Mouse serum metabolites after two days at 8% oxygen versus room air, positive-mode LC-MS

Mice breathed 8% oxygen for two days, a sublethal hypoxia known to precondition organs such as the kidney against ischaemic damage, and their serum was compared with that of normoxic littermates. Kynurenine is the first stable product of tryptophan breakdown by indoleamine 2,3-dioxygenase 1 (IDO1) and feeds the synthesis of NAD+.

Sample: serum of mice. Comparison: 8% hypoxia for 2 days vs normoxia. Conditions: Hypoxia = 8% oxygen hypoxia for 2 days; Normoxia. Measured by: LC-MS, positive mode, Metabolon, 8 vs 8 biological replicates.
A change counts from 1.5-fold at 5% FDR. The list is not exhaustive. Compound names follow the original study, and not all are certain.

Of 101 compounds compared, 7 were higher and 14 lower in “Hypoxia” than in “Normoxia”.

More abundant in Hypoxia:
  CAR 2:0; 7.4×, 8/8 agree
  Kynurenine; 2.7×, 8/8 agree
  Tiglylglycine; 2.1×, 7/8 agree
  CAR 3:0; 2.1×, 8/8 agree
  Pantothenic acid; 1.7×, 8/8 agree
  Succinylcarnitine; 1.6×, 8/8 agree
  3-Methylcrotonylglycine; 1.6×, 8/8 agree

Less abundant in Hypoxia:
  Adenosine; 10×, 8/8 agree
  Homostachydrine (tentative); 8.1×, 8/8 agree
  LPC 20:3 (tentative); 5.9×, 6/6 agree
  Stachydrine; 5.7×, 8/8 agree
  Glycerophosphocholine; 4.2×, 8/8 agree
  gamma-Glutamylglutamine; 3×, 8/8 agree
  gamma-Glutamylmethionine; 2.8×, 5/6 agree
  3-Ureidopropionic acid; 2.4×, 8/8 agree
  Ectoine; 2×, 7/8 agree
  LPC 18:2 (tentative); 1.9×, 8/8 agree
  Citrulline; 1.7×, 8/8 agree
  LPC 16:1 (tentative); 1.6×, 8/8 agree
  LPC 20:4 (tentative); 1.6×, 8/8 agree
  Nicotinamide; 1.5×, 8/8 agree

Acetylcarnitine rises 7.4-fold and kynurenine 2.7-fold, with smaller increases in propionylcarnitine and in glycine conjugates from branched-chain amino acid breakdown such as tiglylglycine and 3-methylcrotonylglycine. Adenosine drops most, and the plant-derived betaines stachydrine and homostachydrine, which come from chow, are also much lower, possibly reflecting reduced food intake under hypoxia.